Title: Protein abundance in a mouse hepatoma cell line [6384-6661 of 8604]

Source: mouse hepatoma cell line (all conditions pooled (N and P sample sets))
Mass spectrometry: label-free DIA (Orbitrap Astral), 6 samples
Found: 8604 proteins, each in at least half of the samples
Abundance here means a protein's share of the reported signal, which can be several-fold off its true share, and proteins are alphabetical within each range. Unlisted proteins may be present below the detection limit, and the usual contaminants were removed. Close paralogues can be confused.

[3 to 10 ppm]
4931414P19Rik Regulator of thyroid function and cancer
6030458C11Rik RIKEN cDNA 6030458C11 gene
Abitram Protein Abitram
Abr Active breakpoint cluster region-related protein
Acat2 Acetyl-CoA acetyltransferase, cytosolic
Acvr2a Activin receptor type-2A
Ago1 Protein argonaute-1
Akirin2 Akirin-2
Alg12 Dol-P-Man:Man(7)GlcNAc(2)-PP-Dol alpha-1,6-mannosyltransferase
Anapc10 Anaphase-promoting complex subunit 10
Anapc13 Anaphase-promoting complex subunit 13
Ankh Mineralization regulator ANKH
Ankrd27 Ankyrin repeat domain-containing protein 27
Ap5b1 AP-5 complex subunit beta-1
Ap5z1 AP-5 complex subunit zeta-1
Arhgdib Rho GDP-dissociation inhibitor 2
Arsg Arylsulfatase G
Asxl1 Polycomb group protein ASXL1
Asxl2 Putative Polycomb group protein ASXL2
Ate1 Arginyl-tRNA--protein transferase 1
Atg14 Beclin 1-associated autophagy-related key regulator
Atp23 Mitochondrial inner membrane protease ATP23 homolog
Atr Serine/threonine-protein kinase ATR
Atxn7l3 Ataxin-7-like protein 3
Avl9 Late secretory pathway protein AVL9 homolog
B230354K17Rik Uncharacterized protein
Bcor BCL-6 corepressor
Bmpr1a Bone morphogenetic protein receptor type-1A
Btbd9 BTB/POZ domain-containing protein 9
Btg1 Protein BTG1
C2cd3 C2 domain-containing protein 3
Cacul1 CDK2-associated and cullin domain-containing protein 1
Ccdc85c Coiled-coil domain-containing protein 85C
Ccdc92 Coiled-coil domain-containing protein 92
Cchcr1 Coiled-coil alpha-helical rod protein 1
Cd320 CD320 antigen
Cdk10 Cyclin-dependent kinase 10
Cdkn2aipnl CDKN2AIP N-terminal-like protein
Cdr2 Cerebellar degeneration-related protein 2
Cenpe Centromere-associated protein E
Cenpl Centromere protein L
Cep120 Centrosomal protein of 120 kDa
Chek2 Serine/threonine-protein kinase Chk2
Cibar1 CBY1-interacting BAR domain-containing protein 1
Clk2 Dual specificity protein kinase CLK2
Clock Circadian locomoter output cycles protein kaput
Cnot11 CCR4-NOT transcription complex subunit 11
Coq8a Atypical kinase COQ8A, mitochondrial
Crtc3 CREB-regulated transcription coactivator 3
Cx3cl1 Fractalkine
Cyb5r4 Cytochrome b5 reductase 4
Cyp4v2 Cytochrome P450 4V2
D17H6S56E-5 Envelope protein
Daglb Diacylglycerol lipase-beta
Dcun1d4 DCN1-like protein 4
Ddr1 Epithelial discoidin domain-containing receptor 1
Dennd5b DENN domain-containing protein 5B
Depdc5 GATOR1 complex protein DEPDC5
Desi2 Deubiquitinase DESI2
Dhcr7 7-dehydrocholesterol reductase
Dhx57 Putative ATP-dependent RNA helicase DHX57
Dipk1a Divergent protein kinase domain 1A
Dlc1 Rho GTPase-activating protein 7
Dok1 Docking protein 1
Dot1l Histone-lysine N-methyltransferase, H3 lysine-79 specific
Dph7 Diphthine methyltransferase
Dsn1 Kinetochore-associated protein DSN1 homolog
Dync2i2 Cytoplasmic dynein 2 intermediate chain 2
Eif2ak4 eIF-2-alpha kinase GCN2
Eif4ebp2 Eukaryotic translation initiation factor 4E-binding protein 2
Ell2 RNA polymerase II elongation factor ELL2
Elp6 Elongator complex protein 6
Epha7 Ephrin type-A receptor 7
Etnk1 Ethanolamine kinase 1
Extl3 Exostosin-like 3
Ezh1 Histone-lysine N-methyltransferase EZH1
Faap100 Fanconi anemia core complex-associated protein 100
Fanca Fanconi anemia group A protein homolog
Fbrs Probable fibrosin-1
Fbxl19 F-box/LRR-repeat protein 19
Fbxl8 F-box/LRR-repeat protein 8
Fbxo22 F-box only protein 22
Fbxo45 F-box/SPRY domain-containing protein 1
Fbxo7 F-box only protein 7
Fhip1b FHF complex subunit HOOK-interacting protein 1B
Flad1 FAD synthase
Flcn Folliculin
Flrt3 Leucine-rich repeat transmembrane protein FLRT3
Flt4 Vascular endothelial growth factor receptor 3
Fzd6 Frizzled-6
Fzr1 Fizzy-related protein homolog
Get1 Guided entry of tail-anchored proteins factor 1
Gga2 ADP-ribosylation factor-binding protein GGA2
Ghdc GH3 domain-containing protein
Ginm1 Glycoprotein integral membrane protein 1
Glce D-glucuronyl C5-epimerase
Gmip GEM-interacting protein
Gnpnat1 Glucosamine 6-phosphate N-acetyltransferase
Gnptab N-acetylglucosamine-1-phosphotransferase subunits alpha/beta
Gpn3 GPN-loop GTPase 3
Gpr155 Lysosomal cholesterol signaling protein
Gstz1 Maleylacetoacetate isomerase
Gtpbp2 GTP-binding protein 2
Gtpbp8 GTP-binding protein 8
Herpud2 Homocysteine-responsive endoplasmic reticulum-resident ubiquitin-like domain member 2 protein
Hif1a Hypoxia-inducible factor 1-alpha
Hltf Helicase-like transcription factor
Hmgcr 3-hydroxy-3-methylglutaryl-coenzyme A reductase
Ice2 Little elongation complex subunit 2
Iffo2 Intermediate filament family orphan 2
Igdcc4 Immunoglobulin superfamily DCC subclass member 4
Il18 Interleukin-18
Il34 Interleukin-34
Iqcj-Schip1/Schip1 IQCJ-SCHIP1 readthrough transcript protein
Isg15 Ubiquitin-like protein ISG15
Itgb3bp Centromere protein R
Jmjd8 JmjC domain-containing protein 8
Kansl1l KAT8 regulatory NSL complex subunit 1-like protein
Kdelr3 ER lumen protein-retaining receptor 3
Kdm4b Lysine-specific demethylase 4B
Kiaa0513 Uncharacterized protein KIAA0513
Klhl2 Kelch-like protein 2
Klhl25 Kelch-like protein 25
Kptn KICSTOR complex protein kaptin
Krit1 Krev interaction trapped protein 1
Lcor Ligand dependent nuclear receptor corepressor
Lcp1 Plastin-2
Lipt2 Octanoyl-[acyl-carrier-protein]:protein N-octanoyltransferase LIPT2, mitochondrial
Lrmda Leucine-rich melanocyte differentiation-associated protein
Lrp8 Low-density lipoprotein receptor-related protein 8
Lypd8l Uncharacterized protein
Lyrm1 LYR motif-containing protein 1
Man2c1 Alpha-mannosidase 2C1
Map3k1 Mitogen-activated protein kinase kinase kinase 1
Map4k3 Mitogen-activated protein kinase kinase kinase kinase 3
Marchf7 E3 ubiquitin-protein ligase MARCHF7
Mcur1 Mitochondrial calcium uniporter regulator 1
Mef2d Myocyte-specific enhancer factor 2D
Mettl17 Ribosome assembly protein METTL17, mitochondrial
Mgat3 Beta-1,4-mannosyl-glycoprotein 4-beta-N-acetylglucosaminyltransferase
Mgat5 Alpha-1,6-mannosylglycoprotein 6-beta-N-acetylglucosaminyltransferase A
Mib2 E3 ubiquitin-protein ligase MIB2
Micall2 MICAL-like protein 2
Mknk1 MAP kinase-interacting serine/threonine-protein kinase 1
Mllt3 Protein AF-9
Mocs1 Molybdenum cofactor biosynthesis protein 1
Mon1b Vacuolar fusion protein MON1 homolog B
Mpv17 Mitochondrial inner membrane protein Mpv17
Mr1 Major histocompatibility complex class I-related protein 1
Mtcp1 Protein p13 MTCP-1
Mtrf1 Peptide chain release factor 1, mitochondrial
Mvd Diphosphomevalonate decarboxylase
Mybpc2 Myosin-binding protein C, fast-type
N4bp2l1 NEDD4-binding protein 2-like 1
Naa40 N-alpha-acetyltransferase 40
Naaa N-acylethanolamine-hydrolyzing acid amidase
Nadk NAD kinase
Ncdn Neurochondrin
Nckap5l Nck-associated protein 5-like
Nckipsd NCK-interacting protein with SH3 domain
Ncoa4 Nuclear receptor coactivator 4
Ndufa11 NADH dehydrogenase [ubiquinone] 1 alpha subcomplex subunit 11
Neu3 Sialidase-3
Nfatc1 Nuclear factor of activated T-cells, cytoplasmic 1
Nfatc2ip NFATC2-interacting protein
Nfia Nuclear factor 1 A-type
Nfyc Nuclear transcription factor Y subunit gamma
Nr2c2ap Nuclear receptor 2C2-associated protein
Nrg1 Pro-neuregulin-1, membrane-bound isoform
Nsun6 tRNA (cytosine(72)-C(5))-methyltransferase NSUN6
Nuak1 NUAK family SNF1-like kinase 1
Odf2 Outer dense fiber protein 2
Ophn1 Oligophrenin-1
Oxld1 Oxidoreductase-like domain-containing protein 1
Pak6 Serine/threonine-protein kinase PAK 6
Pcdhgc3 Protocadherin gamma C3
Per1 Period circadian protein homolog 1
Pgm3 Phosphoacetylglucosamine mutase
Phf11 PHD finger protein 11
Phf13 PHD finger protein 13
Phlda3 Pleckstrin homology-like domain family A member 3
Phyhd1 Phytanoyl-CoA dioxygenase domain-containing protein 1
Pid1 PTB-containing, cubilin and LRP1-interacting protein
Pigu GPI-anchor transamidase component PIGU
Pitpnm1 Membrane-associated phosphatidylinositol transfer protein 1
Plk2 Serine/threonine-protein kinase PLK2
Polr2d DNA-directed RNA polymerase II subunit RPB4
Pomgnt2 Protein O-linked-mannose beta-1,4-N-acetylglucosaminyltransferase 2
Ppp2r5b Serine/threonine-protein phosphatase 2A 56 kDa regulatory subunit beta isoform
Prdm15 PR domain zinc finger protein 15
Prepl Prolyl endopeptidase-like
Psd3 PH and SEC7 domain-containing protein 3
Psmc3ip Homologous-pairing protein 2 homolog
Ptprd Receptor-type tyrosine-protein phosphatase delta
Ptprf Receptor-type tyrosine-protein phosphatase F
Q9CR55 UPF0547 protein C16orf87 homolog
Q9D9H8 Mitochondrial protein C2orf69 homolog
Qtrt2 Queuine tRNA-ribosyltransferase accessory subunit 2
Rab3ip Rab-3A-interacting protein
Rab8b Ras-related protein Rab-8B
Rasal2 RAS protein activator like 2
Rassf1 Ras association domain-containing protein 1
Rassf7 Ras association domain-containing protein 7
Rbks Ribokinase
Rbl2 Retinoblastoma-like protein 2
Rcbtb2 RCC1 and BTB domain-containing protein 2
Rce1 CAAX prenyl protease 2
Rest RE1-silencing transcription factor
Retreg1 Reticulophagy regulator 1
Rgp1 RAB6A-GEF complex partner protein 2
Ring1 E3 ubiquitin-protein ligase RING1
Rmnd1 Required for meiotic nuclear division protein 1 homolog
Rnaseh2b Ribonuclease H2 subunit B
Rnf123 E3 ubiquitin-protein ligase RNF123
Rnf14 E3 ubiquitin-protein ligase RNF14
Rnf141 RING finger protein 141
Rnf39 Ring finger protein 39
Rnf5 E3 ubiquitin-protein ligase RNF5
Rpp40 Ribonuclease P protein subunit p40
Rtn3 Reticulon-3
S100a16 Protein S100-A16
S1pr2 Sphingosine 1-phosphate receptor 2
Sacs Sacsin
Scml4 Sex comb on midleg-like protein 4
Sec14l2 SEC14-like protein 2
Setd1b Histone-lysine N-methyltransferase SETD1B
Sgpp1 Sphingosine-1-phosphate phosphatase 1
Sh3bp5l SH3 domain-binding protein 5-like
Shkbp1 SH3KBP1-binding protein 1
Six5 Homeobox protein SIX5
Slc22a23 Solute carrier family 22 member 23
Slc23a2 Solute carrier family 23 member 2
Slc25a25 Mitochondrial adenyl nucleotide antiporter SLC25A25
Slc25a40 Mitochondrial glutathione transporter SLC25A40
Smarcd3 SWI/SNF-related matrix-associated actin-dependent regulator of chromatin subfamily D member 3
Smdt1 Essential MCU regulator, mitochondrial
Smug1 Single-strand selective monofunctional uracil DNA glycosylase
Snapc2 snRNA-activating protein complex subunit 2
Stard5 StAR-related lipid transfer protein 5
Stk11ip Serine/threonine-protein kinase 11-interacting protein
Stk26 Serine/threonine-protein kinase 26
Supt20h Transcription factor SPT20 homolog
Syne3 Nesprin-3
Sypl1 Synaptophysin-like protein 1
Tango6 Transport and Golgi organization protein 6 homolog
Tbc1d13 TBC1 domain family member 13
Tceal8 Transcription elongation factor A protein-like 8
Tent2 Poly(A) RNA polymerase GLD2
Tle1 Transducin-like enhancer protein 1
Tmem50b Transmembrane protein 50B
Tnip2 TNFAIP3-interacting protein 2
Tnks Poly [ADP-ribose] polymerase tankyrase-1
Top1mt DNA topoisomerase I, mitochondrial
Trak2 Trafficking protein, kinesin binding 2
Trappc14 Trafficking protein particle complex subunit 14
Trex1 Three-prime repair exonuclease 1
Ttc7b Tetratricopeptide repeat protein 7B
Tubgcp4 Gamma-tubulin complex component 4
Ubn1 Ubinuclein-1
Ubr3 E3 ubiquitin-protein ligase UBR3
Uhmk1 Serine/threonine-protein kinase Kist
Ulbp1 UL16 binding protein 1
Unkl Putative E3 ubiquitin-protein ligase UNKL
Wdr13 WD repeat-containing protein 13
Wdr59 GATOR2 complex protein WDR59
Wdr7 WD repeat-containing protein 7
Wdr83 WD repeat domain-containing protein 83
Zbtb1 Zinc finger and BTB domain-containing protein 1
Zdhhc7 Palmitoyltransferase ZDHHC7
Zfand3 AN1-type zinc finger protein 3
Zfp189 Zinc finger protein 189
Zfp617 Zfp617 protein
Zfp825 Zinc finger protein 825
Zfp930 Zinc finger protein 930
Zfp948 Zinc finger protein 948
Zkscan8 Zinc finger with KRAB and SCAN domains 8
Znrf2 E3 ubiquitin-protein ligase ZNRF2
Znrf3 E3 ubiquitin-protein ligase ZNRF3